Felis catus DNM2 dynamin GTPase

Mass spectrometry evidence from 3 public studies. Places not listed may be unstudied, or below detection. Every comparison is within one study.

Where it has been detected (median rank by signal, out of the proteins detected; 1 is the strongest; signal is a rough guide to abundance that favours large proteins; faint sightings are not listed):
- renal medulla — #300 of 2400 (1 study)
- renal cortex — #410 of 2600 (1 study)
- blood serum — #510 of 1600 (1 study)
- oocytes — #1700 of 3200 (1 study)